Nr2f6, Nuclear receptor subfamily 2 group F member 6, Mus musculus

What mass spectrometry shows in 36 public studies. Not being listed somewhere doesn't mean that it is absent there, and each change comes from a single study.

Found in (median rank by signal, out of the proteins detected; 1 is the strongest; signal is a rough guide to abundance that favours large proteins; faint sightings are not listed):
lung adenocarcinoma cells — #2500 of 5500 (1 study)
pancreatic epithelial cells — #2500 of 5400 (1 study)
kidney — #3500 of 8200 (3 studies, 3500 to 5900)
lung — #4100 of 9700 (1 study)
mIMCD3 cells — #3100 of 5400 (1 study)
intestine — #2900 of 4500 (1 study)
colon epithelium (Mus musculus with Citrobacter rodentium) — #4000 of 6300 (1 study)
liver — #5000 of 8600 (7 studies, 1800 to 6200)
muscle stem cells — #4500 of 6900 (1 study)
podocytes — #4700 of 7400 (1 study)
intestinal epithelial cells — #4700 of 7300 (1 study)
thoracic aorta — #5000 of 7900 (1 study)
embryonic fibroblasts — #5300 of 8800 (3 studies, 160 to 6100)
striatum — #5500 of 8800 (1 study)
posterior presomitic mesoderm — #5300 of 7800 (1 study)
kidney glomerulus — #5600 of 8800 (1 study)
somites — #5200 of 7500 (1 study)
anterior presomitic mesoderm — #5400 of 7800 (1 study)
pancreas — #5500 of 7900 (1 study)
glomeruli — #6200 of 9700 (1 study)
brain — #6100 of 9100 (2 studies, 4900 to 7300)

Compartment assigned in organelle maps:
nucleus — liver

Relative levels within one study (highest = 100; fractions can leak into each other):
fractions of neural stem cells: nucleus 100, whole 41, cytosol 21

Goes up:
Compound 27 Elovl1 inhibitor (5 days) vs vehicle, in cytoplasmic fraction of bone marrow cells from INR leukemic mice co-cultured with bone marrow endothelial cells: 2-fold (n=3)
tirapazamine-resistant subline (kept in 5 µM tirapazamine) vs parental line, in mouse MH22a hepatoma cells: 1.5-fold (n=3)

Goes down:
4 weeks vs 1 week of age, in kidney of C57BL/6J mice: 1.7-fold (n=10)
hepatocyte Tsc1 knockout with RagA GTP vs wild type, in livers of adult female mice after 24 h fasting: 1.3-fold (n=4)
Ndufs4 knockout vs non-targeting control, in allograft tumors of mouse melanoma cells grown in C57BL/6 mice: 1.5-fold (n=4)
treated vs untreated, in proximal colon of mice: 1.5-fold (n=8)
Pkp2 conditional knockout vs control, in right ventricle of mice: 1.5-fold (n=5)

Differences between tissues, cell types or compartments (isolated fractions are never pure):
nucleus vs whole cell input, in mouse neural stem cells: 2.4-fold higher (n=4)
nucleus vs cytosol, in mouse neural stem cells: 4.7-fold higher (n=4)

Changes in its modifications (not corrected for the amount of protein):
T40 and/or S41 phosphorylation (P43136): chronic insulin vs untreated, both insulin-stimulated, in mouse 3T3-L1 adipocytes differentiated in culture: 1.5-fold lower (n=4)